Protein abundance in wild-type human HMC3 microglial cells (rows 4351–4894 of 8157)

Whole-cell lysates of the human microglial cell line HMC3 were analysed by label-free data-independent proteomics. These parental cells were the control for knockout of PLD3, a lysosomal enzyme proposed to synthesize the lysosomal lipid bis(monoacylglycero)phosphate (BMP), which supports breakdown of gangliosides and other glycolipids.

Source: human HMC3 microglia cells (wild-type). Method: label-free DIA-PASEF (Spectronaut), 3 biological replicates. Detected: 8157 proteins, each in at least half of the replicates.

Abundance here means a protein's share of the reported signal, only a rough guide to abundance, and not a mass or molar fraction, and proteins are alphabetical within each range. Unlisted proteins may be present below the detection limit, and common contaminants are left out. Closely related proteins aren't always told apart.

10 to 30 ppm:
Symbol	Name
A0A023I7N8_HUMAN	
AASS	Alpha-aminoadipic semialdehyde synthase, mitochondrial
ABR	Active breakpoint cluster region-related protein
ACACB	Acetyl-CoA carboxylase 2
ACP7	Acid phosphatase type 7
ACSF3	Malonate--CoA ligase ACSF3, mitochondrial
ACY1	Aminoacylase-1
ADAM17	Disintegrin and metalloproteinase domain-containing protein 17
ADAMTS1	A disintegrin and metalloproteinase with thrombospondin motifs 1
ADARB1	Double-stranded RNA-specific editase 1
AGO2	Protein argonaute-2
AKAP12	A-kinase anchor protein 12
AKAP5	A-kinase anchor protein 5
AKT3	RAC-gamma serine/threonine-protein kinase
ALG9	Alpha-1,2-mannosyltransferase ALG9
ALKBH8	tRNA (carboxymethyluridine(34)-5-O)-methyltransferase ALKBH8
ANKRD28	Serine/threonine-protein phosphatase 6 regulatory ankyrin repeat subunit A
ANO10	Anoctamin-10
ANO6	Anoctamin-6
AP1G2	AP-1 complex subunit gamma-like 2
APBB1IP	Amyloid beta A4 precursor protein-binding family B member 1-interacting protein
APOL1	Apolipoprotein L1
APTX	Aprataxin
ARFRP1	ADP-ribosylation factor-related protein 1
ARHGAP12	Rho GTPase-activating protein 12
ARHGEF12	Rho guanine nucleotide exchange factor 12
ARMC10	Armadillo repeat-containing protein 10
ARMC9	LisH domain-containing protein ARMC9
ARPC5	Actin-related protein 2/3 complex subunit 5
ARVCF	Splicing regulator ARVCF
ATAD5	ATPase family AAA domain-containing protein 5
ATF7	Cyclic AMP-dependent transcription factor ATF-7
ATG13	Autophagy-related protein 13
ATP5MJ	ATP synthase F(0) complex subunit j, mitochondrial
B2RCD8	cDNA, FLJ96012, highly similar to Homo sapiens interferon regulatory factor 2 binding protein 1 (IRF2BP1), mRNA
B2RDN1	maleylacetoacetate isomerase
B3GAT3	Galactosylgalactosylxylosylprotein 3-beta-glucuronosyltransferase 3
B4DXP9	cDNA FLJ52800, highly similar to Alpha-centractin
B4E0B2	cDNA FLJ51426, highly similar to Adapter-related protein complex 3 beta-1 subunit
B4E1L5	cDNA FLJ51601, highly similar to Interferon-induced guanylate-binding protein 1
B8XCX8	EPC1/ASXL2b fusion protein
BACC1	BPTF-associated chromatin complex component 1
BCL2L12	Bcl-2-like protein 12
BIN3	Bridging integrator 3
BNIP3	BCL2/adenovirus E1B 19 kDa protein-interacting protein 3
BOLA3	BolA-like protein 3
BRCA1	Breast cancer type 1 susceptibility protein
BRF1	Transcription factor IIIB 90 kDa subunit
BRIP1	Fanconi anemia group J protein
BTN2A1	Butyrophilin subfamily 2 member A1
BUB1B	Mitotic checkpoint serine/threonine-protein kinase BUB1 beta
C1orf50	Uncharacterized protein C1orf50
C1orf52	UPF0690 protein C1orf52
C2CD5	C2 domain-containing protein 5
C5orf24	UPF0461 protein C5orf24
CAAP1	Caspase activity and apoptosis inhibitor 1
CASP2	Caspase-2
CBX8	Chromobox protein homolog 8
CCDC117	Coiled-coil domain-containing protein 117
CCDC50	Coiled-coil domain-containing protein 50
CCDC88A	Girdin
CCDC9	Coiled-coil domain-containing protein 9
CCDC93	Coiled-coil domain-containing protein 93
CCNA2	Cyclin-A2
CCNB2	G2/mitotic-specific cyclin-B2
CCNC	Cyclin-C
CCNT1	Cyclin-T1
CD46	Membrane cofactor protein
CDC25C	M-phase inducer phosphatase 3
CDC34	Ubiquitin-conjugating enzyme E2 R1
CDC45	Cell division control protein 45 homolog
CDCA2	Cell division cycle-associated protein 2
CDK16	Cyclin-dependent kinase 16
CDT1	DNA replication factor Cdt1
CEBPB	CCAAT/enhancer-binding protein beta
CENPB	Major centromere autoantigen B
CENPE	Centromere-associated protein E
CENPL	Centromere protein L
CENPN	Centromere protein N
CENPQ	Centromere protein Q
CEP350	Centrosome-associated protein 350
CEP43	Centrosomal protein 43
CEP63	Centrosomal protein 63
CEP97	Centrosomal protein of 97 kDa
CHKB	Choline/ethanolamine kinase
CHML	Rab proteins geranylgeranyltransferase component A 2
CLASP2	Cytoplasmic linker associated protein 2
CLGN	Calmegin
CLMN	Calmin
CLTCL1	Clathrin heavy chain 2
CMBL	Carboxymethylenebutenolidase homolog
CNPY4	Protein canopy homolog 4
COG3	Conserved oligomeric Golgi complex subunit 3
COG8	Conserved oligomeric Golgi complex subunit 8
COL6A2	Collagen alpha-2(VI) chain
COMMD1	COMM domain-containing protein 1
COMMD2	COMM domain-containing protein 2
COPRS	Coordinator of PRMT5 and differentiation stimulator
COQ9	Ubiquinone biosynthesis protein COQ9, mitochondrial
COX11	Cytochrome c oxidase assembly protein COX11, mitochondrial
COX6C	Cytochrome c oxidase subunit 6C
CRTC2	CREB-regulated transcription coactivator 2
CSNK1G3	Casein kinase I isoform gamma-3
CTBP1	C-terminal-binding protein 1
CTDSPL2	CTD small phosphatase-like protein 2
CWF19L2	CWF19-like protein 2
CYB5R4	Cytochrome b5 reductase 4
CYBA	Cytochrome b-245 light chain
CYP20A1	Cytochrome P450 20A1
DAP	Death-associated protein 1
DAXX	Death domain-associated protein 6
DDA1	DET1- and DDB1-associated protein 1
DDI2	Protein DDI1 homolog 2
DHX34	Probable ATP-dependent RNA helicase DHX34
DKFZp434N101	Phosphoinositide phospholipase C
DKK3	Dickkopf-related protein 3
DMD	Dystrophin
DMXL1	DmX-like protein 1
DNAJC21	DnaJ homolog subfamily C member 21
DNAJC24	DnaJ homolog subfamily C member 24
DNAJC30	DnaJ homolog subfamily C member 30, mitochondrial
DNAJC6	Auxilin
DNASE1L1	Deoxyribonuclease-1-like 1
DNMT3A	DNA (cytosine-5)-methyltransferase 3A
DOCK1	Dedicator of cytokinesis protein 1
DOCK10	Dedicator of cytokinesis protein 10
DOCK9	Dedicator of cytokinesis protein 9
DOK1	Docking protein 1
DOLPP1	Dolichyldiphosphatase 1
DPAGT1	UDP-N-acetylglucosamine--dolichyl-phosphate N-acetylglucosaminephosphotransferase
DZIP3	E3 ubiquitin-protein ligase DZIP3
ECT2	Protein ECT2
EDEM3	ER degradation-enhancing alpha-mannosidase-like protein 3
EEFSEC	Selenocysteine-specific elongation factor
EFL1	Elongation factor-like GTPase 1
EIF1AD	Probable RNA-binding protein EIF1AD
EIF4G3	Eukaryotic translation initiation factor 4 gamma 3
ENGASE	Cytosolic endo-beta-N-acetylglucosaminidase
EPB41	Protein 4.1
EPM2AIP1	EPM2A-interacting protein 1
ERO1B	ERO1-like protein beta
ESCO2	N-acetyltransferase ESCO2
ETS1	Protein C-ets-1
FAHD2B	Oxaloacetate tautomerase FAHD2B, mitochondrial
FAM111B	Serine protease FAM111B
FAM118B	Protein FAM118B
FAM3A	Protein FAM3A
FAM53C	Protein FAM53C
FANCB	Fanconi anemia group B protein
FAT2	Protocadherin Fat 2
FBXL18	F-box/LRR-repeat protein 18
FBXL6	F-box/LRR-repeat protein 6
FBXO21	F-box only protein 21
FBXO28	F-box only protein 28
FKBP14	Peptidyl-prolyl cis-trans isomerase FKBP14
FLJ10357	Rho guanine nucleotide exchange factor 40
FLYWCH2	FLYWCH family member 2
FMN2	Formin-2
FMNL1	Formin-like protein 1
FNBP4	Formin-binding protein 4
FPGS	Folylpolyglutamate synthase, mitochondrial
FUNDC1	FUN14 domain-containing protein 1
GALNT14	Polypeptide N-acetylgalactosaminyltransferase 14
GALT	Galactose-1-phosphate uridylyltransferase
GAN	Gigaxonin
GATAD1	GATA zinc finger domain-containing protein 1
GCDH	Glutaryl-CoA dehydrogenase, mitochondrial
GCFC2	Intron Large complex component GCFC2
GCSH	Glycine cleavage system H protein, mitochondrial
GINS4	DNA replication complex GINS protein SLD5
GIPC3	PDZ domain-containing protein GIPC3
GIT2	ARF GTPase-activating protein GIT2
GK	Glycerol kinase
GLA	Alpha-galactosidase A
GMNN	Geminin
GNAI1	Guanine nucleotide-binding protein G(i) subunit alpha-1
GOLGA5	Golgin subfamily A member 5
GPC1	Glypican-1
GPN2	GPN-loop GTPase 2
GPSM1	G-protein-signaling modulator 1
GPX4	Phospholipid hydroperoxide glutathione peroxidase GPX4
GRN	Progranulin
GSK3A	Glycogen synthase kinase-3 alpha
GTSE1	G2 and S phase-expressed protein 1
GUK1	Guanylate kinase
HACL1	2-hydroxyacyl-CoA lyase 1
HASPIN	Serine/threonine-protein kinase haspin
HAUS1	HAUS augmin-like complex subunit 1
HAUS4	HAUS augmin-like complex subunit 4
HDAC7	Histone deacetylase 7
HDDC3	Guanosine-3',5'-bis(diphosphate) 3'-pyrophosphohydrolase MESH1
HEBP2	Heme-binding protein 2
HEMK2	Methyltransferase HEMK2
HERC1	Probable E3 ubiquitin-protein ligase HERC1
HIGD2A	HIG1 domain family member 2A, mitochondrial
HIKESHI	Protein Hikeshi
HIP1R	Huntingtin-interacting protein 1-related protein
HJURP	Holliday junction recognition protein
HMGN1	Non-histone chromosomal protein HMG-14
HMOX1	Heme oxygenase 1
HSPA12A	Heat shock 70 kDa protein 12A
HSPBP1	Hsp70-interacting protein, isoform CRA_a
HUS1	Checkpoint protein HUS1
ICMT	Protein-S-isoprenylcysteine O-methyltransferase
IFI30	Gamma-interferon-inducible lysosomal thiol reductase
IFITM3	Interferon induced transmembrane protein 3
IGFBP4	Insulin-like growth factor-binding protein 4
INO80C	INO80 complex subunit C
INPP4A	Inositol polyphosphate-4-phosphatase type I A
INPP4B	Inositol polyphosphate 4-phosphatase type II
INTS5	Integrator complex subunit 5
INTS6	Integrator complex subunit 6
INTS8	Integrator complex subunit 8
IPO13	Importin-13
IRAK1	Interleukin-1 receptor-associated kinase 1
IRF2BP2	Interferon regulatory factor 2-binding protein 2
ITGA1	Integrin alpha-1
ITGB4	Integrin beta-4
ITPR2	Inositol 1,4,5-trisphosphate-gated calcium channel ITPR2
JADE1	Protein Jade-1
KANSL3	KAT8 regulatory NSL complex subunit 3
KATNA1	Katanin p60 ATPase-containing subunit A1
KCTD5	BTB/POZ domain-containing protein KCTD5
KCTD9	BTB/POZ domain-containing protein KCTD9
KDM4A	Lysine-specific demethylase 4A
KDSR	3-ketodihydrosphingosine reductase
KIF13A	Kinesin-like protein KIF13A
KIF13B	Kinesin-like protein KIF13B
KIF1C	Kinesin-like protein KIF1C
KIF3B	Kinesin-like protein KIF3B
KIN	DNA/RNA-binding protein KIN17
KNL1	Outer kinetochore KNL1 complex subunit KNL1
KNOP1	Lysine-rich nucleolar protein 1
LACTB	Serine beta-lactamase-like protein LACTB, mitochondrial
LAMA5	Laminin subunit alpha-5
LDAH	Lipid droplet-associated hydrolase
LEO1	RNA polymerase-associated protein LEO1
LGALSL	Galectin-related protein
LHPP	Phospholysine phosphohistidine inorganic pyrophosphate phosphatase
LIMD1	LIM domain-containing protein 1
LPCAT3	Lysophospholipid acyltransferase 5
LRRC1	Leucine-rich repeat-containing protein 1
LRRC14	Leucine-rich repeat-containing protein 14
LSR	Lipolysis-stimulated lipoprotein receptor
LYN	Tyrosine-protein kinase Lyn
MAEA	E3 ubiquitin-protein transferase MAEA
MALSU1	Mitochondrial assembly of ribosomal large subunit protein 1
MAP2K2	Dual specificity mitogen-activated protein kinase kinase 2
MAP3K6	Mitogen-activated protein kinase kinase kinase 6
MAP4K2	Mitogen-activated protein kinase kinase kinase kinase 2
MAP4K3	Mitogen-activated protein kinase kinase kinase kinase 3
MARS2	Methionine--tRNA ligase, mitochondrial
MBD2	Methyl-CpG-binding domain protein 2
MCEE	Methylmalonyl-CoA epimerase, mitochondrial
MCRIP1	HCG1818442, isoform CRA_a
MCUR1	Mitochondrial calcium uniporter regulator 1
MECP2	Methyl-CpG-binding protein 2
MED29	Mediator of RNA polymerase II transcription subunit 29
MED7	Mediator of RNA polymerase II transcription subunit 7
MGA	MAX dimerization protein MGA
MID1IP1	Mid1-interacting protein 1
MIF4GD	MIF4G domain-containing protein
MLF2	Myeloid leukemia factor 2
MMGT1	ER membrane protein complex subunit 5
MPP2	MAGUK p55 scaffold protein 2
MRM1	rRNA methyltransferase 1, mitochondrial
MRPL20	Large ribosomal subunit protein bL20m
MRPL27	Large ribosomal subunit protein bL27m
MRPL33	Large ribosomal subunit protein bL33m
MRPL57	Large ribosomal subunit protein mL63
MRPS14	Small ribosomal subunit protein uS14m
MRPS24	Small ribosomal subunit protein uS3m
MRS2	Magnesium transporter MRS2 homolog, mitochondrial
MT1L	Metallothionein-1L
MTCL2	Microtubule cross-linking factor 2
MTERF4	Transcription termination factor 4, mitochondrial
MTG2	Mitochondrial ribosome-associated GTPase 2
MTM1	Myotubularin
MTMR1	Phosphatidylinositol-3-phosphate phosphatase MTMR1
MYCBP2	RCR-type E3 ubiquitin transferase
MYH14	Myosin-14
MZT2A	Mitotic-spindle organizing protein 2A
NAA20	N-alpha-acetyltransferase 20
NANP	N-acylneuraminate-9-phosphatase
NBAS	NBAS subunit of NRZ tethering complex
NBEAL1	Neurobeachin-like protein 1
NBEAL2	Neurobeachin-like protein 2
NCK2	Cytoplasmic protein NCK2
NCS1	Neuronal calcium sensor 1
NCSTN	Nicastrin
NDE1	Nuclear distribution protein nudE homolog 1
NDOR1	NADPH-dependent diflavin oxidoreductase 1
NDUFA2	NADH dehydrogenase [ubiquinone] 1 alpha subcomplex subunit 2
NDUFC2	NADH dehydrogenase [ubiquinone] 1 subunit C2
NEDD1	Protein NEDD1
NEDD4L	E3 ubiquitin-protein ligase NEDD4-like
NEK6	Serine/threonine-protein kinase Nek6
NEURL4	Neuralized-like protein 4
NFAT5	Nuclear factor of activated T-cells 5
NFIC	Nuclear factor 1 C-type
NID2	Nidogen-2
NISCH	Nischarin
NKAP	NF-kappa-B-activating protein
NLRX1	NLR family member X1
NOCT	Nocturnin
NOL3	Nucleolar protein 3
NOL4L	Nucleolar protein 4 like
NOL7	U3 small nucleolar RNA-associated protein NOL7
NR2F2	COUP transcription factor 2
NRAS	GTPase NRas
NRDE2	Nuclear exosome regulator NRDE2
NSD2	Histone-lysine N-methyltransferase NSD2
NSMAF	Protein FAN
NSMCE3	Non-structural maintenance of chromosomes element 3 homolog
NT5E	5'-nucleotidase
NUBPL	Iron-sulfur cluster transfer protein NUBPL
NUF2	Kinetochore protein Nuf2
OCC1	Overexpressed in colon carcinoma 1 protein
ODR4	Protein odr-4 homolog
OSBPL2	Oxysterol-binding protein-related protein 2
OTUD5	ubiquitinyl hydrolase 1
PALS2	Protein PALS2
PARL	Presenilin-associated rhomboid-like protein, mitochondrial
PARP10	Protein mono-ADP-ribosyltransferase PARP10
PARP14	Protein mono-ADP-ribosyltransferase PARP14
PARP4	Protein mono-ADP-ribosyltransferase PARP4
PARVB	Beta-parvin
PAXX	Protein PAXX
PCF11	Pre-mRNA cleavage complex 2 protein Pcf11
PCGF6	Polycomb group RING finger protein 6
PDE1C	Dual specificity calcium/calmodulin-dependent 3',5'-cyclic nucleotide phosphodiesterase 1C
PDPK1	3-phosphoinositide-dependent protein kinase 1
PDRG1	p53 and DNA damage-regulated protein 1
PEX3	Peroxisomal biogenesis factor 3
PGS1	CDP-diacylglycerol--glycerol-3-phosphate 3-phosphatidyltransferase, mitochondrial
PHACTR4	Phosphatase and actin regulator 4
PHAF1	Phagosome assembly factor 1
PHAX	Phosphorylated adapter RNA export protein
PHLPP1	PH domain leucine-rich repeat-containing protein phosphatase 1
PHRF1	PHD and RING finger domain-containing protein 1
PIAS1	E3 SUMO-protein ligase PIAS1
PIK3R1	Phosphatidylinositol 3-kinase regulatory subunit alpha
PISD	Phosphatidylserine decarboxylase proenzyme, mitochondrial
PITHD1	PITH domain-containing protein 1
PMS1	PMS1 protein homolog 1
PNMA2	Paraneoplastic antigen Ma2
PNPLA4	Patatin-like phospholipase domain-containing protein 4
POLB	DNA polymerase beta
POLE2	DNA polymerase epsilon subunit 2
POLE4	DNA polymerase epsilon subunit 4
POLR2L	DNA-directed RNA polymerases I, II, and III subunit RPABC5
POLR3D	DNA-directed RNA polymerase III subunit RPC4
POLR3E	DNA-directed RNA polymerase III subunit RPC5
POLR3GL	DNA-directed RNA polymerase III subunit RPC7-like
POLR3H	DNA-directed RNA polymerase III subunit RPC8
POP4	Ribonuclease P protein subunit p29
POP7	Ribonuclease P protein subunit p20
POSTN	Periostin
POU2F1	POU domain, class 2, transcription factor 1
PPIP5K2	Inositol hexakisphosphate and diphosphoinositol-pentakisphosphate kinase
PPP1CC	Serine/threonine-protein phosphatase PP1-gamma catalytic subunit
PPP1R12C	Protein phosphatase 1 regulatory subunit 12C
PPP4C	Serine/threonine-protein phosphatase 4 catalytic subunit
PRDM10	PR domain zinc finger protein 10
PRKCD	Protein kinase C delta type
PRKCZ	Protein kinase C zeta type
PRKD1	Serine/threonine-protein kinase D1
PRKRIP1	PRKR-interacting protein 1
PRPF39	Pre-mRNA-processing factor 39
PRR11	Proline-rich protein 11
PSD3	PH and SEC7 domain-containing protein 3
PSME3IP1	PSME3-interacting protein
PTEN	Phosphatidylinositol 3,4,5-trisphosphate 3-phosphatase and dual-specificity protein phosphatase PTEN
PTGS1	Prostaglandin G/H synthase 1
PTPN23	Tyrosine-protein phosphatase non-receptor type 23
PTPRM	Receptor-type tyrosine-protein phosphatase mu
PUDP	Pseudouridine-5'-phosphatase
PXDN	Peroxidasin homolog
PYURF	Protein preY, mitochondrial
Q8N9Z3	cDNA FLJ36025 fis, clone TESTI2016701, highly similar to TUMOR NECROSIS FACTOR TYPE 1 RECEPTOR ASSOCIATED PROTEIN
QNG1	Queuosine 5'-phosphate N-glycosylase/hydrolase
R3HDM4	R3H domain-containing protein 4
RAB24	Ras-related protein Rab-24
RAB5IF	GEL complex subunit OPTI
RABEPK	Rab9 effector protein with kelch motifs
RAD54B	DNA repair and recombination protein RAD54B
RAD9A	Cell cycle checkpoint control protein RAD9A
RALA	Ras-related protein Ral-A
RALGAPB	Ral GTPase-activating protein subunit beta
RALGPS2	Ras-specific guanine nucleotide-releasing factor RalGPS2
RAPH1	Ras-associated and pleckstrin homology domains-containing protein 1
RB1	Retinoblastoma-associated protein
RBBP9	Serine hydrolase RBBP9
RBM6	RNA-binding protein 6
RBMXL1	RNA binding motif protein, X-linked-like-1
RCE1	CAAX prenyl protease 2
RECQL4	ATP-dependent DNA helicase Q4
RECQL5	ATP-dependent DNA helicase Q5
RFX5	DNA-binding protein RFX5
RGS19	Regulator of G-protein signaling 19
RGS20	Regulator of G-protein signaling 20
RHOBTB3	Rho-related BTB domain-containing protein 3
RHOT1	Mitochondrial Rho GTPase 1
RILPL1	RILP-like protein 1
RIOX1	Ribosomal oxygenase 1
RMND5A	E3 ubiquitin-protein transferase RMND5A
RNF113A	E3 ubiquitin-protein ligase RNF113A
RPP38	Ribonuclease P protein subunit p38
RPRD1A	Regulation of nuclear pre-mRNA domain-containing protein 1A
RPS19BP1	Active regulator of SIRT1
RRN3	RNA polymerase I-specific transcription initiation factor RRN3
RRP15	RRP15-like protein
RSBN1L	Lysine-specific demethylase RSBN1L
RSRC1	Serine/Arginine-related protein 53
RXRB	Retinoic acid receptor RXR-beta
SALL2	Spalt like transcription factor 2
SAMD1	Sterile alpha motif domain-containing protein 1
SCCPDH	Saccharopine dehydrogenase-like oxidoreductase
SCD	Stearoyl-CoA desaturase
SCO2	Protein SCO2 homolog, mitochondrial
SDF2	Stromal cell-derived factor 2
SEC61B	Protein transport protein Sec61 subunit beta
SEC62	Translocation protein SEC62
SELENOT	Thioredoxin reductase-like selenoprotein T
SENP2	Sentrin-specific protease 2
SETD2	Histone-lysine N-methyltransferase SETD2
SETD7	Histone-lysine N-methyltransferase SETD7
SGTB	Small glutamine-rich tetratricopeptide repeat-containing protein beta
SIRT3	NAD-dependent protein deacetylase sirtuin-3, mitochondrial
SKA3	Spindle and kinetochore-associated protein 3
SLC1A4	Neutral amino acid transporter A
SLC25A20	Mitochondrial carnitine/acylcarnitine carrier protein
SLC30A9	Proton-coupled zinc antiporter SLC30A9, mitochondrial
SLC39A14	Metal cation symporter ZIP14
SLC7A11	Cystine/glutamate transporter
SLC9A6	Sodium/hydrogen exchanger 6
SMAD5	Mothers against decapentaplegic homolog 5
SMUG1	Single-strand selective monofunctional uracil DNA glycosylase
SMURF2	E3 ubiquitin-protein ligase SMURF2
SNUPN	Snurportin-1
SPAST	Spastin
SPEN	Msx2-interacting protein
SPG21	Maspardin
SPINDOC	Spindlin interactor and repressor of chromatin-binding protein
SRFBP1	Serum response factor-binding protein 1
STAMBPL1	AMSH-like protease
STBD1	Starch-binding domain-containing protein 1
STK11	Serine/threonine-protein kinase STK11
STX18	Syntaxin-18
SUPT7L	STAGA complex 65 subunit gamma
SURF4	Surfeit locus protein 4
SVIL	Supervillin
SYDE1	Rho GTPase-activating protein SYDE1
TAF2	Transcription initiation factor TFIID subunit 2
TAF3	Transcription initiation factor TFIID subunit 3
TAF5	Transcription initiation factor TFIID subunit 5
TAF6L	TAF6-like RNA polymerase II p300/CBP-associated factor-associated factor 65 kDa subunit 6L
TANC1	Protein TANC1
TAOK2	Serine/threonine-protein kinase TAO2
TASOR	Protein TASOR
TASOR2	Protein TASOR 2
TBC1D23	TBC1 domain family member 23
TBC1D25	TBC1 domain family member 25
TCEAL3	Transcription elongation factor A protein-like 3
TEAD4	Transcriptional enhancer factor TEF-3
TEX264	Testis-expressed protein 264
TGFBI	Transforming growth factor-beta-induced protein ig-h3
THEMIS2	Protein THEMIS2
TIA1	Cytotoxic granule associated RNA binding protein TIA1
TIAM1	Rho guanine nucleotide exchange factor TIAM1
TIMMDC1	Complex I assembly factor TIMMDC1, mitochondrial
TLR3	Toll-like receptor 3
TMCO1	Calcium load-activated calcium channel
TMEM230	Transmembrane protein 230
TMEM245	Transmembrane protein 245
TMEM41A	Transmembrane protein 41A
TMEM87A	Transmembrane protein 87A
TMSB15A/TMSB15B/TMSB15C	Thymosin beta-15A
TNIP1	TNFAIP3-interacting protein 1
TOMM5	Mitochondrial import receptor subunit TOM5 homolog
TONSL	Tonsoku-like protein
TOR1B	Torsin-1B
TPRG1L	Tumor protein p63-regulated gene 1-like protein
TRAPPC1	Trafficking protein particle complex subunit 1
TRAPPC13	Trafficking protein particle complex subunit 13
TRAPPC2/TRAPPC2B	Trafficking protein particle complex subunit 2
TRIM11	E3 ubiquitin-protein ligase TRIM11
TRIM21	E3 ubiquitin-protein ligase TRIM21
TRIM3	Tripartite motif-containing protein 3
TRIM65	E3 ubiquitin-protein ligase TRIM65
TRIP4	Activating signal cointegrator 1
TRIT1	tRNA dimethylallyltransferase
TRMU	Mitochondrial tRNA-specific 2-thiouridylase 1
TSPYL1	Testis-specific Y-encoded-like protein 1
TTC19	Tetratricopeptide repeat protein 19, mitochondrial
TTC4	Tetratricopeptide repeat protein 4
TTN	Titin
TYMP	Thymidine phosphorylase
U3KQP1	Asparagine synthetase domain-containing protein 1
UBE2V1	Ubiquitin-conjugating enzyme E2 variant 1
UBP1	Upstream-binding protein 1
UBTD1	Ubiquitin domain-containing protein 1
UBXN6	UBX domain-containing protein 6
UCKL1	Uridine-cytidine kinase-like 1
UFL1	E3 UFM1-protein ligase 1
UGCG	Ceramide glucosyltransferase
UNC119	Protein unc-119 homolog A
UNC119B	Protein unc-119 homolog B
URI1	Unconventional prefoldin RPB5 interactor 1
URM1	Ubiquitin-related modifier 1
USP19	Ubiquitin carboxyl-terminal hydrolase 19
USP32	Ubiquitin carboxyl-terminal hydrolase 32
USP36	Ubiquitin carboxyl-terminal hydrolase 36
USP40	Ubiquitin specific peptidase 40
VARS2	valine--tRNA ligase
VEZF1	Vascular endothelial zinc finger 1
VPS39	Vam6/Vps39-like protein
VPS52	Vacuolar protein sorting-associated protein 52 homolog
WBP2	WW domain-binding protein 2
WDCP	WD repeat and coiled-coil-containing protein
WDR7	WD repeat-containing protein 7
WIPF2	WAS/WASL-interacting protein family member 2
WNK4	Serine/threonine-protein kinase WNK4
XRCC3	DNA repair protein XRCC3
XRN1	5'-3' exoribonuclease 1
YIF1B	Protein YIF1B
YIPF5	Protein YIPF5
YPEL5	Protein yippee-like 5
YY1	Transcriptional repressor protein YY1
ZC3H13	Zinc finger CCCH-type containing 13
ZCRB1	Zinc finger CCHC-type and RNA-binding motif-containing protein 1
ZER1	Protein zer-1 homolog
ZFHX4	Zinc finger homeobox protein 4
ZFP91	E3 ubiquitin-protein ligase ZFP91
ZFYVE21	Zinc finger FYVE domain-containing protein 21
ZMYM1	Zinc finger MYM-type protein 1
ZMYM2	Zinc finger MYM-type protein 2
ZMYM4	Zinc finger MYM-type protein 4
ZNF106	Zinc finger protein 106
ZNF143	Zinc finger protein 143
ZNF148	Zinc finger protein 148
ZNF217	Zinc finger protein 217
ZNF324	Zinc finger protein 324A
ZSWIM8	Zinc finger SWIM domain-containing protein 8